# Rattus norvegicus Q6AY72 (UPF0449 protein C19orf25 homolog)

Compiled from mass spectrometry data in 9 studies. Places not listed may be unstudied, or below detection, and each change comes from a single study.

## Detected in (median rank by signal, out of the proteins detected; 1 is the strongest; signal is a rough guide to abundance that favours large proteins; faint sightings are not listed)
heart — #2300 of 4200 (2 studies, 1100 to 3500)
submandibular gland — #2500 of 4700 (1 study)
astrocytes — #2500 of 3700 (1 study)
hippocampus — #2900 of 4800 (1 study)
glomerulus — #3600 of 6200 (1 study)
testis — #3400 of 5600 (1 study)
bone marrow mesenchymal stromal cells — #4300 of 7300 (1 study)
kidney tubules — #4100 of 5900 (1 study)

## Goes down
7-day myotubes vs undifferentiated myoblasts — membrane-enriched fraction of rat L6 myoblast cell line differentiated into myotubes — 1.4x (n=3)